Bacillus subtilis iolE, Inosose dehydratase

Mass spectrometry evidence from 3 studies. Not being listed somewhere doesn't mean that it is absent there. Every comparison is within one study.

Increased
  Bacillus subtilis cultures grown in LB medium at 37 °C | ymcA deletion vs wild type, before heat shock | quantified only in ymcA 0 min (n=3)
  Bacillus subtilis 168 cells grown in LB | transition phase vs late exponential phase, wild type | 2.3-fold (n=4)

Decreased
  Bacillus subtilis PY79 cells with stop codons in rsbRA and rsbS and deletion of other stressosome components | 3% ethanol (60 min) vs untreated, in rsbRA/rsbS stop-codon strain | quantified only in Stop untreated (n=3)
  pellicle biofilm of Bacillus subtilis NCIB 3610 | 20 h vs 8 h of biofilm growth | quantified only in 8 h (n=3)